== SRBD1, S1 RNA binding domain 1 in Gallus gallus ==

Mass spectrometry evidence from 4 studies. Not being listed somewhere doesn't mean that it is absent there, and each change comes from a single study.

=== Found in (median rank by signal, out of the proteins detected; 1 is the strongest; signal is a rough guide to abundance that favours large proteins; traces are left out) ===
- bursa of Fabricius (Gallus gallus with Reticuloendotheliosis virus)	#1600 of 5600 (1 study)
- DT40 cells	#2000 of 5100 (2 studies, 1900 to 2100)
- chondrogenic micromass culture	#2900 of 5900 (1 study)

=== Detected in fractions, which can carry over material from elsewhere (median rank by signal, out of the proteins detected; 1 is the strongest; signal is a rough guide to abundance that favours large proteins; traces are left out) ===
- DT40 cells, chromatin	#490 of 4200 (1 study)